== Mus musculus Metastasis-associated protein MTA3 (Mta3) [Q924K8] ==

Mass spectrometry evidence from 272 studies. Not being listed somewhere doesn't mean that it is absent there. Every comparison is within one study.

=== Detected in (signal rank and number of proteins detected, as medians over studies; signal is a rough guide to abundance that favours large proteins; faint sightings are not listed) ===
bone marrow inflammatory monocytes; rank 1100 of 6700 (1 study)
hepatoma cells; rank 1200 of 8600 (1 study)
cytotoxic T cells; rank 1100 of 6600 (5 studies, 800 to 2000)
forebrain excitatory neurons; rank 1000 of 4700 (1 study)
immortalized macrophages; rank 1200 of 4900 (1 study)
small cell lung cancer cells; rank 1400 of 5700 (1 study)
intestinal epithelial cells; rank 1700 of 7300 (1 study)
mini-oocytes; rank 1600 of 6000 (1 study)
Th2 cells; rank 1800 of 7200 (2 studies, 1600 to 1900)
activated B cells; rank 1900 of 7800 (2 studies, 1800 to 2000)
thymus; rank 1900 of 7900 (2 studies, 1800 to 2000)
blastocyst; rank 1400 of 4400 (3 studies, 1200 to 1900)
hematopoietic progenitor cells; rank 1800 of 6600 (1 study)
natural killer cells; rank 1500 of 4600 (2 studies, 1400 to 1700)
morula; rank 1500 of 4300 (2 studies, 1100 to 1900)
embryonic stem cells; rank 1700 of 5000 (24 studies, middle half 1300 to 1900)
B cells; rank 1900 of 6000 (3 studies, 1100 to 2300)
GT1-7 cells; rank 1600 of 4200 (1 study)
gastruloids; rank 1700 of 5000 (1 study)
paw skin; rank 2000 of 6900 (2 studies, 1500 to 2500)
oocytes; rank 1500 of 3700 (3 studies, 810 to 2000)
activated splenocytes; rank 1800 of 5000 (1 study)
T cells; rank 2100 of 6800 (2 studies, 1100 to 3000)
kidney glomerulus; rank 2400 of 8800 (1 study)
CD8+ T cells; rank 2200 of 6800 (12 studies, middle half 1400 to 2500)
preMegE bone marrow progenitors; rank 1700 of 4200 (1 study)
CGR8 cells; rank 2100 of 6000 (1 study)
γδT17 cells; rank 2100 of 6100 (1 study)
preCFU-E bone marrow progenitors; rank 1800 of 4400 (1 study)
MH22a cells; rank 2100 of 6300 (1 study)
spleen; rank 2400 of 8100 (7 studies, 800 to 4700)
BMA3.1A7 cells; rank 2100 of 5500 (1 study)
full-grown oocytes; rank 1700 of 3800 (2 studies, 1400 to 2000)
spermatogonia; rank 2400 of 7300 (1 study)
naive CD4+ T cells; rank 1700 of 3800 (3 studies, 1700 to 1800)
Neuro-2a cells; rank 2300 of 6900 (3 studies, 1700 to 3200)
thoracic aorta; rank 2500 of 7900 (1 study)
naive CD8+ T cells; rank 2000 of 4700 (2 studies, 1000 to 2900)
spleen B cells; rank 2200 of 5900 (2 studies, 1700 to 2700)
J774A.1 cells; rank 2200 of 5900 (1 study)
retinal progenitor cells; rank 2100 of 4700 (1 study)
NSC-34 cells; rank 2400 of 6300 (1 study)
blood myeloid cells; rank 2400 of 6000 (1 study)
CD4+ T cells; rank 2600 of 7100 (7 studies, 2100 to 3000)
pancreatic islets; rank 2900 of 8500 (2 studies, 2200 to 3600)
N9 microglia; rank 2500 of 6300 (1 study)
ovary; rank 2800 of 7900 (1 study)
pancreatic epithelial cells; rank 2300 of 5400 (1 study)
MutuDC cells; rank 2600 of 6400 (1 study)
8-cell embryo; rank 2000 of 3900 (2 studies, 1600 to 2500)
gastric epithelial cells; rank 2200 of 4400 (1 study)
colon; rank 3100 of 8800 (3 studies, 1400 to 4300)
spinal cord macrophages; rank 3100 of 8400 (1 study)
lymph node T cells; rank 2800 of 7000 (1 study)
colon epithelial cells; rank 2800 of 6800 (3 studies, 2700 to 2900)
pluripotent stem cells; rank 2900 of 7000 (1 study)
embryo; rank 2500 of 5400 (2 studies, 2300 to 2800)
muscle stem cells; rank 2600 of 5900 (2 studies, 1900 to 3400)
ML-1 cells; rank 2900 of 7000 (1 study)
Th17 cells; rank 2400 of 4600 (2 studies, 1800 to 2900)
Pfa1 cells; rank 2200 of 4100 (1 study)
blood progenitor cells; rank 3200 of 8300 (1 study)
dentate gyrus granule cell layer; rank 2200 of 3700 (1 study)
mast cells; rank 2900 of 6600 (1 study)
bone marrow-derived macrophages; rank 2900 of 6300 (6 studies, 2000 to 4500)
Ba/F3 cells; rank 2600 of 5300 (2 studies, 2400 to 2800)
late 1-cell embryo; rank 2600 of 5200 (2 studies, 2600 to 2700)
MEF cells; rank 2700 of 5100 (1 study)
lung adenocarcinoma cells; rank 2800 of 5500 (1 study)
LLC cells; rank 2800 of 5500 (1 study)
spermatocytes; rank 3200 of 7000 (1 study)
B16-F10 cells; rank 3300 of 7400 (1 study)
pancreas; rank 3300 of 7400 (2 studies)
MII oocytes; rank 2800 of 5200 (2 studies, 2700 to 2800)
blood basophils; rank 2400 of 3700 (1 study)
lung tumor; rank 2600 of 4400 (1 study)
colon (Mus musculus with Citrobacter rodentium); rank 2700 of 4700 (1 study)
induced regulatory T cells; rank 2400 of 3800 (1 study)
cortical astrocytes; rank 3200 of 6500 (1 study)
round spermatids; rank 2900 of 5200 (1 study)
T-cell blasts; rank 2600 of 4100 (1 study)
testis; rank 3800 of 8900 (2 studies, 3500 to 4100)
C2C12 cells; rank 3400 of 7200 (1 study)
ileum; rank 3200 of 6100 (1 study)
pancreatic cancer organoids; rank 2900 of 5100 (1 study)
mIMCD-3 cells; rank 2900 of 5100 (2 studies)
marginal zone B cells; rank 2900 of 4900 (1 study)
splenic marginal zone B cells; rank 2900 of 4900 (1 study)
stomach; rank 3700 of 7700 (3 studies, 3500 to 4200)
proximal colon; rank 3200 of 5900 (1 study)
NIH-3T3 cells; rank 3500 of 6800 (3 studies, 2200 to 3700)
microglia; rank 3400 of 6700 (6 studies, 2900 to 5500)
embryonic fibroblasts; rank 3500 of 6800 (14 studies, middle half 2500 to 4200)
posterior presomitic mesoderm; rank 3700 of 7400 (1 study)
lung; rank 4000 of 8800 (4 studies, 3100 to 4900)
cancer-associated fibroblasts; rank 3200 of 5500 (1 study)
cortical GFP-negative cells; rank 2900 of 4700 (1 study)
RAW264.7 cells; rank 3100 of 5300 (3 studies, 1700 to 3300)
B16 cells; rank 3200 of 5600 (1 study)
glomeruli; rank 4300 of 9700 (1 study)
small intestine epithelium; rank 2900 of 4200 (2 studies, 2500 to 3200)
small intestine; rank 3200 of 5200 (1 study)
large intestine; rank 3800 of 7300 (1 study)
distal colon; rank 3400 of 6000 (1 study)
anterior presomitic mesoderm; rank 3900 of 7500 (1 study)
fibroblasts; rank 3600 of 6400 (2 studies, 2600 to 4600)
immortalized bone marrow-derived macrophages; rank 3600 of 6300 (1 study)
intestine; rank 4100 of 8000 (1 study)
hippocampal neurons; rank 4100 of 8000 (1 study)
somites; rank 4000 of 7500 (1 study)
hypothalamus; rank 3800 of 6600 (2 studies, 3500 to 4000)
MIN6 cells; rank 4200 of 8300 (1 study)
cortical neurons; rank 3900 of 6900 (3 studies, 3300 to 4000)
primary myoblasts; rank 3600 of 6000 (1 study)
BV-2 cells; rank 3700 of 6200 (3 studies, 1600 to 4400)
head; rank 3600 of 5800 (1 study)
cardiac outflow tract; rank 3700 of 6200 (1 study)
hippocampus; rank 4000 of 6900 (8 studies, middle half 3300 to 4500)
activated CD4+ T cells; rank 3300 of 4800 (1 study)
primary neurons; rank 4600 of 9200 (1 study)
E0771 cells; rank 3800 of 6000 (1 study)
splenic red pulp macrophages; rank 4000 of 6400 (1 study)
astrocytes; rank 4100 of 6800 (2 studies, 3900 to 4300)
liver; rank 4300 of 7300 (10 studies, middle half 3500 to 4700)
Hepa 1-6 cells; rank 4400 of 7800 (1 study)
cerebellum; rank 4100 of 6600 (5 studies, 3600 to 4600)
striatum; rank 4500 of 7800 (1 study)
dorsal root ganglion; rank 4900 of 8800 (2 studies, 4800 to 4900)
podocytes; rank 4500 of 7400 (1 study)
IMG microglial cells; rank 4600 of 7700 (2 studies, 4500 to 4600)
brain; rank 4500 of 7500 (12 studies, middle half 4200 to 5000)
bone marrow; rank 4600 of 7600 (2 studies, 3400 to 5800)
retina; rank 4600 of 7300 (1 study)
kidney; rank 4800 of 7900 (5 studies, 2700 to 6500)
lung fibroblasts; rank 4600 of 7100 (1 study)
cerebral cortex; rank 4700 of 7100 (4 studies, 1900 to 5200)
gonadal adipose tissue; rank 4500 of 6400 (1 study)
kidney tubules; rank 4600 of 6600 (1 study)
thalamus; rank 5300 of 8800 (1 study)
embryo head; rank 4900 of 7400 (1 study)
peritoneal macrophages; rank 4700 of 6800 (1 study)
subcutaneous adipose tissue; rank 5600 of 8700 (1 study)
visceral adipose tissue; rank 5800 of 8700 (1 study)

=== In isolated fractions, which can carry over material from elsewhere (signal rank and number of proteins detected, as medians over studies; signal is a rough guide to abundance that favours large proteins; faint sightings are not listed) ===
forebrain excitatory neurons, nucleus; rank 210 of 2100 (1 study)
embryonic fibroblasts, chromatin gradient fraction 2; rank 290 of 1900 (1 study)
brain, pericentric heterochromatin; rank 540 of 2800 (1 study)
embryonic stem cells, mitotic chromosomes; rank 570 of 3100 (1 study)
early differentiated embryonic stem cells, chromatin; rank 670 of 4200 (1 study)
C2C12 cells, nucleus; rank 800 of 5800 (1 study)
embryonic stem cells, nucleus; rank 770 of 4900 (2 studies, 360 to 1200)
mesothelial cells, membranes; rank 880 of 6000 (1 study)
pluripotent stem cells, chromatin; rank 870 of 5600 (1 study)
embryonic stem cells, nuclear extract; rank 730 of 3800 (1 study)
brain, nucleus; rank 690 of 3100 (1 study)
epiblast stem cells, chromatin; rank 790 of 4000 (1 study)
embryonic stem cells, chromatin; rank 750 of 3500 (4 studies, 710 to 890)
stem cells, chromatin; rank 1300 of 4600 (1 study)
bone marrow, membranes; rank 2000 of 8500 (1 study)
small intestinal epithelial cells, membranes; rank 1800 of 6400 (1 study)

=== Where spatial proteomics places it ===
nucleus; liver
nuclear chromatin; E14TG2a cells
chromatin; E14TG2a cells

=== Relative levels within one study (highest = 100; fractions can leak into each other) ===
blastocyst 100, morula 53, 8-cell embryo 35, late 1-cell embryo 29, down to late 2-cell embryo 15
microglia 100, BV-2 cells 59, cultured microglia 20
paw skin 100, dorsal spinal cord 32, dorsal root ganglion 19
fractions of neural stem cells: nucleus 100, whole 17, cytosol 8
fractions of 4T1 cells: small extracellular vesicles 100, large extracellular vesicles 47, 2800 g pellet 23, blebbisomes 8

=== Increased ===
mouse oocytes and preimplantation embryos | 8-cell embryo vs 4-cell embryo | 2.3x (n=3)
blastocysts from C57BL/6J female x PWK/PhJ male mice, cultured in vitro from 8-cell embryos vs full-grown oocytes of C57BL/6J female mice | blastocyst vs full-grown oocyte | 3.5x (n=2)
decellularized extracellular matrix of colon from mice | DSS colitis day 80 vs healthy | 2.1x (n=5)
mouse embryonic stem cells (E14TG2a) differentiated towards epiblast-like cells | 48 h of epiblast-like cell induction vs untreated | 1.8x (n=4)
mouse E14Tg2a embryonic stem cells | PD0325901 only (CHIR99021 withdrawn) for 3 days vs 2iL | 1.5x (n=3)
neural stem cells differentiated in culture from mouse E14 embryonic stem cells | Mettl9 knockout vs wild type | 1.8x (n=3)
sorted male germ cells from mouse testis | round spermatids vs late diplotene spermatocytes | 1.6x (n=3)
sorted male germ cells from mouse testis | zygotene vs leptotene spermatocytes | 1.7x (n=3)

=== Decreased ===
primary B cells from mouse lymph nodes, activated in culture | LPS + IL-4 stimulation vs naive | 1.8x (n=3)
primary B cells from mouse lymph nodes | activated vs naive | 2.1x (n=3)
CD19+ B cells sorted from lymph nodes of adult C57BL/6 mice | LPS and IL-4 (24 h) vs naive | 1.6x (n=3)
single pre-implantation mouse embryos | mTOR inhibitor (5 days) vs normal E4.5 | 1.5x (n=4)
membrane fraction of bone marrow cells from INR leukemic mice co-cultured with bone marrow endothelial cells | Compound 27 Elovl1 inhibitor (7 days) vs vehicle | 2.5x (n=3)
mouse embryonic stem cell-derived gastruloids | 96 h vs 0 h | 1.8x (n=3)
mouse embryonic stem cell-derived gastruloids | 120 h vs 0 h | 2x (n=3)
mouse embryonic stem cell-derived gastruloids | 72 h vs 0 h | 1.6x (n=3)
kidney of C57BL/6J mice | 4 weeks vs 1 week of age | 1.8x (n=10)
mouse oocytes and preimplantation embryos | late 2-cell embryo vs late 1-cell embryo | 1.9x (n=3)
cultured primary mouse mast cells | IL-4 vs untreated | 1.8x (n=4)
cultured primary mouse mast cells | IgE and IL-4 vs untreated | 2x (n=4)
cultured primary mouse mast cells | IL-4 and IL-33 vs untreated | 1.8x (n=4)
cultured primary mouse mast cells | IgE, IL-4 and IL-33 vs untreated | 2x (n=4)
retina of Oat mutant mouse line | Oat knockout vs heterozygous | 2.1x (n=4)
sorted male germ cells from mouse testis | early pachytene vs zygotene spermatocytes | 2.4x (n=3)
sorted male germ cells from mouse testis | early diplotene vs late pachytene spermatocytes | 1.7x (n=3)
in vitro polarised CD4+ T cells from spleen and lymph nodes of mice | HDAC1 knockout vs wild type, under classical Th2 polarisation | 2x (n=4)

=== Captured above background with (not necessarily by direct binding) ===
anti-FLAG pull-downs from mouse embryonic fibroblasts | HDAC1-FLAG pull-down vs control pull-down | quantified only in HDAC1-FLAG (n=4)
anti-GFP pull-downs from nuclear extracts of mouse E14 embryonic stem cells | Mta2-GFP pull-down vs untagged control pull-down | 850x (n=3, technical repeats)
anti-GFP pull-downs from nuclear extracts of mouse E14 embryonic stem cells | Mta2-GFP pull-down vs untagged control pull-down, both after Mbd3 deletion | 210x (n=3, technical repeats)
anti-FLAG pull-downs from nuclear extracts of mouse E14 embryonic stem cells | Mta3-FLAG pull-down vs untagged control pull-down | 2100x (n=3, technical repeats)
anti-FLAG pull-downs from nuclear extracts of mouse E14 embryonic stem cells | Mta3-FLAG pull-down vs untagged control pull-down, both after Mbd3 deletion | quantified only in Mta3 bait Mbd3 deleted (n=3, technical repeats)
mitotic lysate pellet of metaphase-arrested mouse E14Tg2a embryonic stem cells | flow-sorted mitotic chromosomes vs mitotic lysate pellet | 5.1x (n=3)
streptavidin pull-downs from mouse embryonic stem cells stably expressing BirA* fusion proteins | BirA*-LSD1 pull-down vs BirA*-NLS, retinoic acid for 66 h | 2.1x (n=4)
anti-FLAG pull-downs from nuclear lysates of mouse E14 embryonic stem cells grown in serum-LIF for 48 h | Zbtb2-FLAG pull-down vs untagged wild-type control pull-down | quantified only in Zbtb2-FLAG (n=3)
control-antibody and anti-ESRRB chromatin immunoprecipitates from crosslinked mouse E14 embryonic stem cells | anti-ESRRB IP vs control antibody IP, asynchronous cells | quantified only in Asyn ESRRB IP (n=3)
streptavidin pull-downs from nuclear extracts of mouse embryonic stem cells | biotin-MBD2a pull-down vs control pull-down | 320x (n=3)
streptavidin pull-downs from nuclear extracts of mouse embryonic stem cells | biotin-MBD3a pull-down vs control pull-down | 300x (n=3)
anti-FLAG pull-downs from Hdac1/2 double-knockout mouse embryonic stem cells | wild-type HDAC1-Flag pull-down vs no-rescue control pull-down | quantified only in HDAC1 WT (n=4)
anti-FLAG pull-downs from nuclear extract of mouse epiblast stem cells | MBD3-3xFLAG pull-down vs untagged control pull-down | quantified only in MBD3-FLAG (n=3)
streptavidin pull-downs from nuclear lysates of mouse TNG-A embryonic stem cells with BirA | tagged Zbtb2 pull-down vs no-bait control pull-down | quantified only in Zbtb2 bait (n=3)
streptavidin pull-downs from nuclear lysates of mouse TNG-A embryonic stem cells lacking Zbtb2 and Zbtb25, with BirA | Zbtb2-AVI pull-down vs no-bait control pull-down | quantified only in Zbtb2-AVI (n=3)
anti-KLF5 and control IgG immunoprecipitations from mouse trophoblast stem cells | KLF5 antibody pull-down vs IgG control | 3.6x (n=3)

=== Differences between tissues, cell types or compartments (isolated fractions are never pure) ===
Mus musculus | dorsal spinal cord vs dorsal root ganglia | 1.8x higher (n=6)
fractions of E14 mouse embryonic stem cells | nuclear extract vs cytosolic fraction | 4.2x higher (n=2)
FACS-sorted cells from mouse embryonic stem cell-derived gastruloids | BFP-positive vs reporter-negative cells | 3.2x higher (n=3)
mouse neural stem cells | nucleus vs whole cell input | 5.9x higher (n=4)
mouse neural stem cells | nucleus vs cytosol | 13x higher (n=4)

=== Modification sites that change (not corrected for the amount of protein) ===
S425 phosphorylation (Q924K8): mouse 3T3-L1 adipocytes differentiated in culture | chronic insulin vs untreated, both insulin-stimulated | 1.8x lower (n=4)
S425 phosphorylation (Q924K8): mouse 3T3-L1 adipocytes differentiated in culture | dexamethasone vs untreated, both insulin-stimulated | 1.7x lower (n=4)
S425 phosphorylation (Q924K8): mouse Ba/F3 pro-B cells expressing JAK2 V617F | Ybx1 shRNA knockdown vs non-targeting shRNA | 3.8x lower (n=4)
S427 phosphorylation (Q924K8): mouse 3T3-L1 adipocytes differentiated in culture | dexamethasone vs untreated, both unstimulated | 1.9x lower (n=4)
S454 phosphorylation (Q924K8): cortex of 4-6 week-old mice | TrkC D240A;D242A knock-in vs wild type | 1.4x higher (n=4)
S516 phosphorylation (Q924K8): mouse 3T3-L1 adipocytes differentiated in culture | dexamethasone vs untreated, both unstimulated | 2x lower (n=4)
S516 phosphorylation (Q924K8): mouse Ba/F3 cells expressing FLT3-ITD with the insertion in the juxtamembrane domain | quizartinib (24 h) vs untreated | 1.8x lower (n=4)
S547 phosphorylation (Q924K8): mouse 3T3-L1 adipocytes differentiated in culture | chronic insulin vs untreated, both insulin-stimulated | 1.8x lower (n=4)
S547 phosphorylation (Q924K8): mouse 3T3-L1 adipocytes differentiated in culture | dexamethasone vs untreated, both insulin-stimulated | 1.5x lower (n=4)
S547 phosphorylation (Q924K8): mouse 3T3-L1 adipocytes differentiated in culture | dexamethasone vs untreated, both unstimulated | 1.8x lower (n=4)
S547 phosphorylation (Q924K8): mouse NIH3T3 cell clones stably expressing human Erk1 | day 3 vs day 1 after plating, wild-type Erk1 | 3.4x lower (n=3)
T429 phosphorylation (Q924K8): mouse 3T3-L1 adipocytes differentiated in culture | TNF vs untreated, both unstimulated | 2.3x lower (n=4)
T429 phosphorylation (Q924K8): hippocampus of adult male C57BL/6N mice | pilocarpine-induced status epilepticus vs mock treatment, both 4 h after, diazepam given to both | 1.3x higher (n=4)
T429 phosphorylation (Q924K8): hippocampus of adult male C57BL/6N mice | pilocarpine-induced status epilepticus vs mock treatment, both 24 h after, diazepam given to both | 1.3x lower (n=4)